## ACADS (Uncharacterized protein), Equus caballus

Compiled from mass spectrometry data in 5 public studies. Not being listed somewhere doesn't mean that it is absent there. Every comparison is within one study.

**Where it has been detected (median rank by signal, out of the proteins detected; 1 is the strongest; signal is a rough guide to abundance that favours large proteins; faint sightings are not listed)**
  left ventricle  rank 110 of 3600 (2 studies, 85 to 140)
  right ventricle  rank 180 of 4600 (1 study)
  right atrium  rank 200 of 3900 (2 studies, 180 to 220)
  left atrium  rank 210 of 3100 (3 studies, 190 to 400)
  endometrium  rank 720 of 2000 (1 study)
  superficial digital flexor tendon  rank 2200 of 4600 (1 study)
  common digital extensor tendon  rank 2100 of 3800 (1 study)
  deep digital flexor tendon  rank 2200 of 3900 (1 study)